# Small molecules identified in human umbilical cord serum by LC-MS/MS (positive mode)

Serum from human umbilical cord blood, which reflects the fetal circulation at birth, was profiled as one of a panel of human reference materials. Nontargeted liquid chromatography–tandem mass spectrometry in positive ion mode was used, and compounds were named by matching fragment spectra to libraries.

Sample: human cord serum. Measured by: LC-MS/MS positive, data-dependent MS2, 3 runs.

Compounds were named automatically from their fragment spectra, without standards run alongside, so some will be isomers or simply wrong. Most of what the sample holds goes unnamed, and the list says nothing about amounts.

| compound | runs found in |
| --- | --- |
| Arginine | 3/3 |
| Asp-Phe | 3/3 |
| Glutamic acid | 3/3 |
| Phosphocholine | 3/3 |
| SDMA | 3/3 |
| 4-Guanidinobutanoic acid | 2/3 |
| Citrulline | 2/3 |
| Cortisol | 2/3 |
| gamma-Glutamylglutamic acid | 2/3 |
| Glycocholic acid | 2/3 |
| N-Acetylneuraminic acid | 2/3 |
| N-Formylkynurenine | 2/3 |
| N-Lactoyl-phenylalanine | 2/3 |
| Pantothenic acid | 2/3 |
| Phenylacetylglutamic acid | 2/3 |
| Phenylacetylglycine | 2/3 |
| Pregnenolone | 2/3 |
| pyroGlu-Pro | 2/3 |
| Quinolinic acid | 2/3 |
| Thr-Phe | 2/3 |
| Thymine | 2/3 |
| Trimethylamine N-oxide | 2/3 |
| Tyrosine | 2/3 |
| Uracil | 2/3 |

Besides amino acids, the matches include steroids such as cortisol and pregnenolone, and the methylarginine SDMA.